**YIPF6 (Protein YIPF6) in Homo sapiens**

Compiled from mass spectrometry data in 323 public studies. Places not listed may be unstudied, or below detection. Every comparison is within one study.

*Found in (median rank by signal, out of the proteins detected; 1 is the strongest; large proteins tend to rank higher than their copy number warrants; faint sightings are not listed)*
induced hepatocytes	rank 940 of 5900 (1 study)
jejunal enteroids	rank 1500 of 6700 (1 study)
Flp-In T-REx 293 cells	rank 1700 of 8300 (1 study)
articular chondrocytes	rank 1900 of 7200 (1 study)
T-REx-293 cells	rank 2300 of 8900 (1 study)
jejunal enterocytes	rank 1900 of 6200 (1 study)
OVCAR-3 cells	rank 2300 of 8700 (2 studies, 1900 to 2800)
jejunal mucosa	rank 2100 of 6400 (1 study)
Huh7 cells (Homo sapiens with SARS coronavirus)	rank 2200 of 6500 (1 study)
exocrine pancreas	rank 2100 of 5800 (2 studies, 1700 to 2500)
pancreatic islets	rank 2300 of 6900 (1 study)
MFM223 and MDA-MB-231 cells	rank 2400 of 6900 (1 study)
prostate cancer organoids	rank 2400 of 7100 (1 study)
kidney	rank 2300 of 6400 (1 study)
PEO1 cells	rank 2400 of 6300 (1 study)
bile duct	rank 2100 of 4600 (1 study)
H1299 cells	rank 2700 of 7300 (3 studies, 1600 to 4200)
mesenchymal stem cells	rank 1600 of 2700 (1 study)
PSN1 cells	rank 3000 of 8900 (1 study)
thoracic aorta	rank 2600 of 6800 (1 study)
amniotic fluid cells	rank 1700 of 2700 (1 study)
colorectal adenoma	rank 2400 of 5200 (2 studies, 2200 to 2600)
hepatic progenitor cells	rank 2000 of 3400 (1 study)
Calu-3 cells (Homo sapiens with Severe acute respiratory syndrome coronavirus 2)	rank 2900 of 7400 (3 studies, 2400 to 4400)
SNU-387 cells	rank 2700 of 6300 (2 studies, 2500 to 3000)
AC16 cells	rank 2800 of 6500 (2 studies, 2300 to 3300)
platelets	rank 2100 of 3800 (2 studies, 1500 to 2800)
3D bone model	rank 2000 of 3300 (1 study)
IMR-90 cells	rank 3000 of 7500 (1 study)
H441 cells	rank 2600 of 5500 (2 studies, 1700 to 3500)
intestinal organoid monolayers (Homo sapiens with microbial community)	rank 2800 of 6300 (1 study)
HepG2 cells	rank 3200 of 7800 (10 studies, middle half 2500 to 3900)
LNCaP AI cells	rank 3000 of 6700 (1 study)
skin organoid epidermis	rank 3000 of 7100 (1 study)
hepatocyte-like cells	rank 2100 of 3300 (1 study)
MDA-MB-468 cells	rank 3800 of 11000 (1 study)
fibroblasts	rank 2900 of 6100 (2 studies, 2700 to 3000)
differentiated neural progenitor cells	rank 2800 of 5900 (1 study)
A375 cells	rank 2800 of 5800 (5 studies, 2600 to 3600)
craniopharyngioma	rank 2200 of 3600 (1 study)
iPSC-derived cardiomyocytes	rank 3500 of 8800 (2 studies, 3400 to 3600)
pancreas	rank 3000 of 6200 (3 studies, 1600 to 3500)
A549 cells	rank 3300 of 7400 (13 studies, middle half 2900 to 4100)
MDA-MB-415 cells	rank 2400 of 4000 (1 study)
lung adenocarcinoma cells	rank 3200 of 7100 (2 studies, 3100 to 3400)
blood	rank 2200 of 3400 (1 study)
PC-3 cells	rank 3300 of 7500 (5 studies, 900 to 5800)
Caco-2 cells	rank 3000 of 6000 (4 studies, 1800 to 4800)
lung tumor	rank 3200 of 6800 (2 studies, 2600 to 3800)
colorectal tumor	rank 3900 of 10000 (1 study)
liver	rank 2700 of 4700 (4 studies, 2300 to 3000)
placental villi (Homo sapiens with Zika virus)	rank 2200 of 3200 (1 study)
skin fibroblasts	rank 3000 of 5700 (3 studies, 2800 to 4600)
Ishikawa cells	rank 2500 of 3900 (1 study)
LPS141 cells	rank 3200 of 6600 (1 study)
TT cells	rank 3600 of 8100 (1 study)
NCI-H2030 cells	rank 3000 of 5600 (2 studies, 2900 to 3000)
HCC1937 cells	rank 2600 of 4100 (1 study)
A375R cells	rank 3000 of 5600 (1 study)
monocyte-derived macrophages	rank 3100 of 5800 (4 studies, 2600 to 4200)
OV231 cells	rank 3400 of 7200 (1 study)
dermal fibroblasts	rank 3200 of 6100 (4 studies, 2000 to 4800)
patient-derived tumoroids	rank 3300 of 6600 (1 study)
myotubes	rank 2800 of 4800 (1 study)
MDA-MB-231 cells	rank 3900 of 9300 (4 studies, 3000 to 5600)
HPAF-II cells	rank 2900 of 4900 (1 study)
sperm	rank 3400 of 6800 (2 studies, 3300 to 3400)
Calu-3 cells	rank 3500 of 7400 (2 studies, 3000 to 4000)
U-87 MG cells	rank 3500 of 7400 (3 studies, 970 to 3600)
MCF7 cells	rank 3500 of 7200 (7 studies, 2800 to 5600)
EGI-1 cells	rank 3200 of 5800 (1 study)
THP-1 macrophages	rank 3100 of 5500 (2 studies, 2600 to 3600)
BT-20 cells	rank 2700 of 4000 (1 study)
neural stem cells	rank 3900 of 8400 (2 studies, 3500 to 4300)
HCT116 cells	rank 3500 of 6900 (12 studies, middle half 2900 to 4100)
HEK293T cells	rank 3600 of 7100 (14 studies, middle half 3200 to 4100)
LNCaP cells	rank 3400 of 6300 (5 studies, 1600 to 5400)
germinal vesicle oocytes	rank 3300 of 6000 (1 study)
intestinal epithelial cell monolayers	rank 3200 of 5500 (1 study)
A549-ACE2 cells (Homo sapiens with Severe acute respiratory syndrome-related coronavirus)	rank 3200 of 5700 (1 study)
breast tumor	rank 2900 of 4600 (3 studies, 2900 to 4500)
DLD-1 cells	rank 4100 of 8900 (3 studies, 3300 to 4200)
prostate cancer cells	rank 4000 of 8400 (2 studies, 3200 to 4800)
HAP1 cells	rank 4000 of 8600 (3 studies, 2800 to 4400)
iPSC-derived midbrain dopaminergic neurons	rank 3600 of 6800 (2 studies, 2900 to 4200)
SK-MEL-2 cells	rank 3500 of 6600 (1 study)
Huh7 cells	rank 3800 of 7500 (8 studies, middle half 2400 to 4300)
MCF10A cells	rank 3800 of 7300 (4 studies, 2200 to 4800)
GAMG cells	rank 3800 of 7400 (1 study)
HepAD38 cells	rank 2900 of 4400 (1 study)
colon goblet cells	rank 3600 of 6800 (1 study)
HT-29 cells	rank 4100 of 8300 (4 studies, 1200 to 5200)
granulosa cells	rank 3000 of 4600 (1 study)
A549-ACE2 cells	rank 3400 of 5700 (1 study)
Jurkat cells	rank 4100 of 8400 (3 studies, 3700 to 5500)
HaCaT cells	rank 4300 of 9000 (2 studies, 4000 to 4600)
transplanted colon organoids	rank 3700 of 6700 (1 study)
HEK293 Flp-In cells	rank 4200 of 8400 (1 study)
HCT-15 cells	rank 3300 of 5400 (1 study)
VCaP cells	rank 3600 of 6300 (2 studies, 2700 to 4500)
Huh7 cells (Homo sapiens with Severe acute respiratory syndrome coronavirus 2)	rank 4000 of 7600 (1 study)
adrenal gland	rank 3800 of 6900 (2 studies, 2800 to 4900)
HEK293 cells	rank 4000 of 7500 (19 studies, middle half 3100 to 4700)
KM12SM cells	rank 3800 of 6700 (1 study)
neurons	rank 3500 of 5800 (1 study)
LX-2 cells	rank 4000 of 7300 (2 studies, 3000 to 4900)
primary hepatocytes	rank 3400 of 5400 (2 studies, 3300 to 3600)
HUVEC-CS cells	rank 3600 of 5900 (1 study)
MIA PaCa-2 cells	rank 4100 of 7700 (2 studies, 3900 to 4400)
N/TERT-1 keratinocytes	rank 3900 of 6900 (1 study)
AMO-1 cells	rank 3400 of 5300 (1 study)
peripheral blood mononuclear cells	rank 3900 of 6600 (1 study)
T47D cells	rank 3600 of 5900 (1 study)
liver metastasis	rank 4000 of 7000 (1 study)
CD4+ T cells	rank 4100 of 7700 (1 study)
bronchial epithelial cells	rank 3500 of 5500 (1 study)
iPSC-derived midbrain progenitor cells	rank 3900 of 6700 (1 study)
RKO cells	rank 4100 of 7400 (1 study)
iPSC-derived macrophages	rank 4500 of 9100 (1 study)
bronchial epithelial cells (Homo sapiens with Severe acute respiratory syndrome coronavirus 2)	rank 3500 of 5400 (1 study)
SW1463 cells	rank 4400 of 8600 (1 study)
HUVEC	rank 4600 of 8900 (2 studies, 3300 to 5800)
OVCAR-8 cells	rank 3800 of 6000 (1 study)
glioma stem cells	rank 4500 of 8500 (2 studies, 2700 to 6300)
double-positive cells	rank 3700 of 5800 (1 study)
COR-L24 cells	rank 4500 of 8500 (1 study)
induced neurons	rank 4300 of 7600 (3 studies, 4200 to 6400)
WM239A cells	rank 4200 of 7200 (1 study)
THP-1 cells	rank 3900 of 6200 (1 study)
H4 cells	rank 3500 of 5100 (1 study)
U2OS cells	rank 4400 of 8100 (4 studies, 3800 to 5000)
AML cells	rank 4000 of 6600 (1 study)
HT-1080 cells	rank 4700 of 8900 (1 study)
SUM159PT cells	rank 3700 of 5500 (1 study)
bronchial epithelial cells (Homo sapiens with Severe acute respiratory syndrome-related coronavirus)	rank 3700 of 5400 (1 study)
cervical squamous cell carcinoma cells	rank 4000 of 6300 (1 study)
skin	rank 3700 of 5400 (1 study)
2-cell embryo	rank 3900 of 6100 (1 study)
KM12C cells	rank 4100 of 6800 (1 study)
bone marrow mesenchymal stromal cells	rank 3900 of 5800 (1 study)
SU.86.86 cells	rank 4500 of 7900 (1 study)
HMy2.C1R cells	rank 4500 of 7700 (1 study)
lentoid bodies	rank 4800 of 8700 (1 study)
LS180 cells	rank 5400 of 11000 (1 study)
K562 cells	rank 4400 of 7100 (8 studies, middle half 3900 to 4600)
iPSC-derived astrocytes	rank 4300 of 6900 (3 studies, 2800 to 4700)
induced pluripotent stem cells	rank 4600 of 7800 (9 studies, middle half 3800 to 5100)
PANC-1 cells	rank 4800 of 8200 (2 studies, 4500 to 5000)
SaOS-2 cells	rank 4400 of 7000 (1 study)
QBI-293 cells	rank 4400 of 7000 (1 study)
melanoma cells	rank 4600 of 7400 (1 study)
iPSC-derived neurons	rank 4600 of 7500 (2 studies, 4200 to 4900)
skin tumor	rank 4300 of 6500 (1 study)
cerebral organoids	rank 4700 of 7700 (2 studies, 4300 to 5000)
293T cells	rank 4600 of 7600 (1 study)
SW480 cells	rank 4400 of 6900 (5 studies, 2100 to 5200)
DU145 cells	rank 4200 of 6000 (1 study)
293T cells (Homo sapiens with Severe acute respiratory syndrome coronavirus 2)	rank 4700 of 7600 (1 study)
ARPE-19 cells	rank 4900 of 8300 (1 study)
trophectoderm-like cells	rank 5000 of 8600 (1 study)
enteroids	rank 4300 of 6300 (1 study)
embryonic stem cells	rank 4600 of 7100 (2 studies, 4100 to 5000)
hepatic stellate cells	rank 4400 of 6400 (1 study)
SH-SY5Y cells	rank 4700 of 7500 (5 studies, 3700 to 5300)
SW620 cells	rank 4700 of 7300 (2 studies, 4300 to 5100)
endothelial colony forming cells	rank 5000 of 8300 (1 study)
blood outgrowth endothelial cells	rank 5000 of 8300 (1 study)
22Rv1 cells	rank 4500 of 6700 (3 studies, 2100 to 5100)
RCC4 cells	rank 4400 of 6300 (1 study)
hESC-derived organoids	rank 4700 of 7200 (1 study)
liver endothelial cells	rank 5100 of 8400 (1 study)
Huh7 cells (Homo sapiens with MERS coronavirus)	rank 4600 of 6900 (1 study)
KYSE-270 cells	rank 5100 of 8300 (1 study)
Caco-2 cells (Homo sapiens with Severe acute respiratory syndrome coronavirus 2)	rank 4800 of 7400 (1 study)
A2780 cells	rank 4800 of 7600 (2 studies, 4700 to 5000)
GSC456 glioblastoma stem cells	rank 4700 of 7000 (1 study)
colon organoids	rank 4800 of 7500 (1 study)
KM12 cells	rank 4600 of 6700 (1 study)
lung	rank 5300 of 8800 (3 studies, 3600 to 7000)
BE(2)-C cells	rank 4900 of 7400 (1 study)
ovarian tumor	rank 5500 of 8900 (1 study)
microglia	rank 5000 of 7200 (1 study)
gastric cancer cell lines	rank 5100 of 7500 (1 study)
foreskin fibroblasts	rank 5100 of 7200 (1 study)
cardiac endothelial cells	rank 5500 of 8400 (1 study)
aortic endothelial cells	rank 5500 of 8600 (1 study)
cholangiocytes	rank 5200 of 7500 (1 study)
valve interstitial cells	rank 5300 of 7600 (1 study)
lung endothelial cells	rank 5600 of 8500 (1 study)
brain endothelial cells	rank 5700 of 8500 (1 study)
kidney endothelial cells	rank 5700 of 8500 (1 study)
NCI-H660 cells	rank 6100 of 9500 (1 study)
SK-MEL-28 cells	rank 6600 of 11000 (1 study)
Merkel cell carcinoma xenograft tumor (Homo sapiens with Mus musculus)	rank 6600 of 11000 (1 study)

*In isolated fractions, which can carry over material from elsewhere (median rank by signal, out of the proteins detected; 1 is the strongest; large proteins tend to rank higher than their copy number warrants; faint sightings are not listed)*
HEK293 cells, mitochondria	rank 840 of 7000 (2 studies, 500 to 1200)
A549 cells, late endosomes (Homo sapiens with Influenza A virus)	rank 1100 of 7200 (1 study)
rhabdomyosarcoma cells, membranes	rank 940 of 4500 (1 study)
A549 cells, early endosomes (Homo sapiens with Influenza A virus)	rank 1300 of 7400 (1 study)
SH-SY5Y cells, plasma membrane	rank 1100 of 4600 (1 study)
HEK293T cells, microsomes	rank 1300 of 5600 (1 study)
neuroblastoma xenograft, plasma membrane	rank 1200 of 4300 (1 study)
LNCaP cells, extracellular vesicles	rank 1100 of 3800 (1 study)
IMR-5 cells, plasma membrane	rank 1300 of 4500 (1 study)
NBL-S cells, plasma membrane	rank 1400 of 4800 (1 study)
glioblastoma cells, mitochondria-associated membranes	rank 1900 of 7500 (1 study)

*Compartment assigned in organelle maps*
Golgi apparatus, including endosome and lysosome	HCC827 cells, MCF7 cells, NCI-H322 cells, U251 cells

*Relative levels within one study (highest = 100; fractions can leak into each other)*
HCC1419 cells 100, HCC1143 cells 74, HCC38 cells 72, BT-20 cells 66, down to CAL-51 cells 46
TT cells 100, COR-L24 cells 52, SU.86.86 cells 47, KYSE-270 cells 32
adipocytes 100, white adipose tissue 79, stromal vascular fraction 43
PLC/PRF/5 cells 100, SNU-182 cells 81, SNU-387 cells 80, Huh7 cells 50, down to HuH-6 cells 28
PLC/PRF/5 cells 100, SNU-182 cells 81, SNU-387 cells 79, Huh7 cells 50, down to Huh-6 cells 28
MOLM-16 cells 100, K562 cells 54, NOMO-1 cells 46
fractions of HEK293T cells: REEP5-positive ER membrane vesicles 100, microsomes 31, whole 12
fractions of HEK293T cells: microsomes 100, SEC61b-positive ER membrane vesicles 74, whole 51
fractions of MDA-MB-231 cells: large extracellular vesicles 100, small extracellular vesicles 68, motile vesicles 50, blebbisomes 39

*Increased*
human 1BR3-hTERT immortalized fibroblasts | 6 Gy irradiation (48 h) vs untreated, in PBRM1 knockout cells | 1.5-fold (n=2)
human A549 lung carcinoma cells | 4 Gy ionizing radiation vs unirradiated, both control siRNA | 1.5-fold (n=3)
human A673 Ewing sarcoma cells with doxycycline-inducible EWSR1-FLI1 shRNA | doxycycline-induced EWSR1-FLI1 knockdown vs untreated | 1.5-fold (n=3)
surgically resected breast tissue from patients with triple-negative breast cancer | triple-negative breast tumor vs matched adjacent non-tumor tissue | 1.9-fold (n=9)
human CHLA-10 Ewing sarcoma cells with doxycycline-inducible EWSR1-FLI1 shRNA | doxycycline-induced EWSR1-FLI1 knockdown vs untreated | 1.6-fold (n=3)
primary human intrahepatic cholangiocytes grown in culture | 0.3 µM Compound X (18 h) vs DMSO vehicle | 1.7-fold (n=3)
adipocytes differentiated in culture from stromal vascular fraction cells of human subcutaneous adipose tissue | rosiglitazone vs solvent control | 1.8-fold (n=7)
FACS-sorted erythroid cells from in vitro differentiation of human CD34+ hematopoietic stem and progenitor cells | orthochromatic stage vs polychromatophilic stage | 1.7-fold (n=4)
human HEK293 Flp-In T-REx cells | ATP5MG-tFT expression vs no fusion protein | quantified only in ATP5MG-tFT (n=4)
human HEK293T cells | MG132 vs DMSO in cysteine-free medium | 1.7-fold (n=4)
lysosomes purified from human HEK293T cells | LYSET knockout vs wild type | 1.9-fold (n=3)
human HMC3 microglial cells | narciclasine (24 h) vs DMSO | 1.6-fold (n=3)
human HMC3 microglial cells | Torin2 (24 h) vs DMSO | 2-fold (n=3)
human HT-29 colorectal adenocarcinoma cells | 50 µM mitragynine (24 h) vs DMSO vehicle | 1.5-fold (n=5)
induced hepatocytes differentiated from human iPSCs in culture vs human induced pluripotent stem cells | induced hepatocytes vs iPSCs, both control | 2.4-fold (n=5)
day-12 induced neurons derived from human H9 embryonic stem cells | ATG12 knockout vs wild type | 1.3-fold (n=4)
human induced pluripotent stem cells differentiated into keratinocytes in culture | day 17 of differentiation vs day 0 | 2.1-fold (n=5)
human Ff-I01 iPSCs differentiated into hepatocyte-like cells in 2D culture | day 7 of differentiation vs day 0 iPSCs | 1.7-fold (n=3)
human Ff-I01 iPSCs differentiated into hepatocyte-like cells in 2D culture | day 9 of differentiation vs day 0 iPSCs | 1.6-fold (n=3)
human Ff-I01 iPSCs differentiated into hepatocyte-like cells in 2D culture | day 11 of differentiation vs day 0 iPSCs | 1.9-fold (n=3)
human Ff-I01 iPSCs differentiated into hepatocyte-like cells in 2D culture | day 13 of differentiation vs day 0 iPSCs | 3-fold (n=3); this study has 2 more such comparisons
human K562 cells with SNORD91A gene inactivated | PMA vs untreated, in SNORD91A-inactivated cells | 1.6-fold (n=4)
lysosomes isolated by Lyso-IP from human K562 CRISPRi cells (total lysosomal extract) | ATP6V1E1 knockdown vs non-targeting control | 2-fold (n=3)
immortalized human KM155C25 skeletal muscle satellite cells | differentiation day 4 (96 h) vs proliferating myoblasts (day -1) | 1.4-fold (n=3)
human LNCaP prostate cancer cells vs human RWPE-1 benign prostate epithelial cells | LNCaP prostate cancer cells vs benign RWPE-1 cells, both in MEM | 1.8-fold (n=3)
human LNCaP cells grown in charcoal-stripped serum medium | 10 nM R1881 vs ethanol vehicle | 1.7-fold (n=3)
human LUHMES cells differentiated towards neurons in culture | day 15 of differentiation vs day 0, wild type | quantified only in WT day 15 (n=3)
human MCF7 breast cancer cells | tamoxifen-resistant (TAMR) vs parental, both serum-starved and unstimulated | 1.6-fold (n=3)
human MHH-ES-1 Ewing sarcoma cells with doxycycline-inducible EWSR1-FLI1 shRNA | doxycycline-induced EWSR1-FLI1 knockdown vs untreated | 2.1-fold (n=3)
human MIA PaCa-2 pancreatic cancer cells | JPH203 vs untreated | 1.3-fold (n=3)
human OCI-Ly18 diffuse large B cell lymphoma cells | DOT1L inhibitor plus EZH2 inhibitor vs DMSO | 1.6-fold (n=4)
human PANC-1 pancreatic cancer cells | RMC-7977 (168 h) vs DMSO | 1.6-fold (n=3)
human pancreatic ductal adenocarcinoma cells | JWJ-01-306 (5 days) vs DMSO | 2.9-fold (n=3)
human pancreatic ductal adenocarcinoma cells | sotorasib plus JWJ-01-306 vs sotorasib alone (5 days) | 2.6-fold (n=3)
pancreatic cells differentiated in vitro from human embryonic stem cell line HUES8 | day 59 duct-like organoids vs day 13 pancreatic progenitors | 1.5-fold (n=3)
human PaTu-8902 pancreatic cancer cells | 5 uM brequinar (7 days) vs DMSO | 1.4-fold (n=3)
human PC3 prostate cancer cells vs human RWPE-1 benign prostate epithelial cells | PC3 prostate cancer cells vs benign RWPE-1 cells, both in MEM | 2-fold (n=3)
in vitro differentiated human SGBS adipocytes | 10 µM TBBPA vs DMSO (8 days) | 1.8-fold (n=4)
human SH-SY5Y neuroblastoma cells | differentiated vs undifferentiated, wild type | 1.7-fold (n=3)
human SH-SY5Y neuroblastoma cells | retinoic acid then retinoic acid plus TPA in 10% FBS for 6 days vs undifferentiated | 1.8-fold (n=3)
human SW1222 colorectal cancer cells | hypoxia vs normoxia, both at pH 6.4 | 1.9-fold (n=3)
human SW1222 colorectal cancer cells | acidic pH 6.4 vs pH 7.4, both in hypoxia | 1.7-fold (n=3)
human U1 promonocytic cells latently infected with HIV-1 | prostratin vs untreated | 1.3-fold (n=3)
human U251 glioblastoma cells under continuous temozolomide treatment | temozolomide for 6 days vs untreated | 1.7-fold (n=5)
human U-2 OS osteosarcoma cells | CPSF6 knockdown vs non-silencing control, both at 37 °C | 1.8-fold (n=4)
human U-2 OS osteosarcoma cells | CPSF6 knockdown vs non-silencing control, both at 39 °C | 2-fold (n=4)

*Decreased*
human stem cell-derived lung alveolar type II epithelial cells | nsp15 H235A EndoU mutant vs wild-type SARS-CoV-2 (72 h) | 1.6-fold (n=3)
brain organoids derived from human induced pluripotent stem cells | prototypic OROV BeAn infection vs mock | 2-fold (n=3)
primary normal human bronchial epithelial cells (NHBE) grown in culture | DZNep vs vehicle, SARS-CoV-2 infected | 1.7-fold (n=6)
hepatic progenitor cells (day 9 of differentiation) derived from human embryonic stem cells | HNF4A DNA-binding domain deletion vs wild type, at day 9 | 1.5-fold (n=4)
human induced pluripotent stem cells differentiated into keratinocytes in culture | passage 0 vs day 17 of differentiation | 1.5-fold (n=5)

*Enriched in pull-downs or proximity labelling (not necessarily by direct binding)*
anti-FLAG pull-downs from human HaCaT keratinocytes expressing FLAG-tagged dengue virus envelope protein | wild-type envelope pull-down vs control pull-down | quantified only in HaCaT WT E (n=3)
anti-FLAG pull-downs from human HaCaT keratinocytes expressing FLAG-tagged dengue virus envelope protein | E273T envelope pull-down vs control pull-down | quantified only in HaCaT E273T (n=3)
anti-FLAG pull-downs from human HEK293 cells | FLAG-ACAD11 pull-down vs empty vector control pull-down | 6.9-fold (n=5)
GFP-Trap pull-downs from human HEK293 cells overexpressing EGFP-tagged constructs | EGFP-MAST1 truncation mast27 pull-down vs EGFP alone | quantified only in MAST1 trunc 27 (n=3)
GFP-Trap pull-downs from human HEK293 cells overexpressing EGFP-tagged constructs | EGFP-MAST1 truncation mast116 pull-down vs EGFP alone | quantified only in MAST1 trunc 116 (n=3)
GFP-Trap pull-downs from human HEK293 cells overexpressing EGFP-tagged constructs | EGFP-MAST1 truncation mast168 pull-down vs EGFP alone | quantified only in MAST1 trunc 168 (n=3)
GFP-Trap pull-downs from lentivirally transduced human HUVECs | mEGFP-SEC22B pull-down vs mEGFP alone pull-down | quantified only in SEC22B-GFP (n=3)
anti-galectin-9 immunoprecipitates from human monocyte-derived dendritic cells vs anti-IgG isotype control immunoprecipitates from human monocyte-derived dendritic cells | galectin-9 IP vs isotype IgG IP | quantified only in Gal9 IP (n=3)

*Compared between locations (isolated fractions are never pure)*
Homo sapiens | primary adipocytes vs stromal vascular fraction | 2.3-fold higher (n=7)
Homo sapiens CD4+ T cells | membrane/organelle fraction vs cytosol, resting cells | 2.3-fold higher (n=3)
human HEK293T cells expressing cleavable epitope-tagged REEP5 | microsomes vs cell lysate | 2.2-fold higher (n=3)
human HEK293T cells expressing cleavable epitope-tagged SEC61b | microsomes vs cell lysate | 1.9-fold higher (n=3)

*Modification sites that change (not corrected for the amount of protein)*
S24 and/or S27 phosphorylation (Q96EC8): human OVCAR5 ovarian cancer cells | cisplatin for 24 h vs untreated, V5-CT45 cells | 2.1-fold lower (n=4)
S27 phosphorylation (Q96EC8): human BT-474 cells | 10% serum (10 min) vs untreated | 7-fold lower (n=4)
S27 phosphorylation (Q96EC8): human HepG2 cells | 10% serum (10 min) vs untreated | 11-fold lower (n=4)
S29 phosphorylation (Q96EC8): human SU-DHL-4 cells | additional 10% serum (10 min) vs untreated | 14-fold higher (n=4)
S7 phosphorylation (Q96EC8): FACS-sorted erythroid cells from in vitro differentiation of human CD34+ hematopoietic stem and progenitor cells | orthochromatic stage vs polychromatophilic stage | 2.2-fold higher (n=4)